Title: Sus scrofa FNTA (Protein farnesyltransferase/geranylgeranyltransferase type-1 subunit alpha)

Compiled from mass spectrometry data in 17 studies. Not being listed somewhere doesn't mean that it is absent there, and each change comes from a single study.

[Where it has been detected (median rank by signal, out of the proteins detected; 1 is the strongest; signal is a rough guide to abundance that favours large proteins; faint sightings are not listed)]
  stomach fundus [no. 750 of 2400 (1 study)]
  vocal fold [no. 710 of 1600 (1 study)]
  fermented sausage (Sus scrofa with Lactococcus lactis) [no. 950 of 1900 (1 study)]
  stomach pylorus [no. 1200 of 3000 (1 study)]
  pancreatic ductal organoids [no. 2300 of 8300 (1 study)]
  artery [no. 1200 of 2100 (1 study)]
  jejunum [no. 1500 of 3500 (1 study)]
  duodenum [no. 1500 of 3500 (1 study)]
  cerebral cortex [no. 2000 of 4600 (1 study)]
  lung lower lobe [no. 1700 of 3200 (1 study)]
  endometrium [no. 2200 of 5100 (1 study)]
  anterior pituitary cells [no. 2500 of 6400 (1 study)]
  lung upper lobe [no. 1800 of 2900 (1 study)]
  pancreas [no. 2600 of 6500 (2 studies, 1800 to 3400)]
  ileum [no. 1900 of 3300 (1 study)]
  longissimus dorsi muscle [no. 2400 of 5100 (1 study)]
  lung [no. 2200 of 4200 (2 studies, 1600 to 2800)]
  pituitary gland [no. 2800 of 6400 (1 study)]
  caudate nucleus [no. 2500 of 5100 (1 study)]
  skeletal muscle [no. 1900 of 3000 (1 study)]
  distal colon [no. 2100 of 3200 (1 study)]
  proximal colon [no. 2300 of 3500 (1 study)]
  liver [no. 3100 of 5600 (1 study)]

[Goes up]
  6 months vs 0 months old, small-body Lijiang pigs [longissimus dorsi muscle of small-body Lijiang pigs]: 1.5× (n=3)